## SAA1 (Serum amyloid A protein) in Bos taurus

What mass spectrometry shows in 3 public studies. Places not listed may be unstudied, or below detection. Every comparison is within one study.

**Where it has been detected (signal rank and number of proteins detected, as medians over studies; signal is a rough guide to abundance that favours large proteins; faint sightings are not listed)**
* blood plasma — rank 90 of 180 (1 study)
* testis — rank 1300 of 4400 (1 study)

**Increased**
* TNFα/IL-6/sIL-6R cytokines vs untreated — culture medium of knee articular cartilage explants from 1-2-week-old calves — quantified only in cytokines (n=3)
* injury plus cytokines vs untreated — culture medium of knee articular cartilage explants from 1-2-week-old calves — quantified only in injury + cytokines (n=3)
* dexamethasone vs none, both with cytokines — culture medium of knee articular cartilage explants from 1-2-week-old calves — 16× (n=3)
* dexamethasone vs none, both with injury plus cytokines — culture medium of knee articular cartilage explants from 1-2-week-old calves — 49× (n=3)